# Rattus norvegicus Ndufa10l1 NADH dehydrogenase [ubiquinone] 1 alpha subcomplex subunit 10, mitochondrial

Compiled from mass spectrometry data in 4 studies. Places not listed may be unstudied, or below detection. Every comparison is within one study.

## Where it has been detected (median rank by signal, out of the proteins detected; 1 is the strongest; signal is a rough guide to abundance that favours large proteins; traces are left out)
* bone marrow mesenchymal stromal cells	#1400 of 7300 (1 study)
* cerebral cortex	#1100 of 3900 (1 study)
* neurointermediate lobe of pituitary	#3600 of 7000 (1 study)

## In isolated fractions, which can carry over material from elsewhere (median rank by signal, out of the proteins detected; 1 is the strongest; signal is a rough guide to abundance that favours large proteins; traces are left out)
* liver, microsomes	#350 of 5400 (1 study)